# Equus caballus HARS1 Histidine--tRNA ligase, cytoplasmic [F6ZCG4]

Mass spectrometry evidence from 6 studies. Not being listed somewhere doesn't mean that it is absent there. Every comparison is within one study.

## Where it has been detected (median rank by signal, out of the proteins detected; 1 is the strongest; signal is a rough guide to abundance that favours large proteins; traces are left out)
- superficial digital flexor tendon; rank 1100 of 4600 (1 study)
- common digital extensor tendon; rank 1100 of 3800 (1 study)
- left ventricle; rank 1000 of 2700 (1 study)
- left atrium; rank 1000 of 2800 (2 studies, 920 to 1100)
- right atrium; rank 1100 of 3000 (1 study)
- deep digital flexor tendon; rank 1300 of 3900 (1 study)
- endometrium; rank 1000 of 2000 (1 study)
- articular cartilage; rank 1500 of 3000 (1 study)
- myofibroblasts; rank 1900 of 3200 (1 study)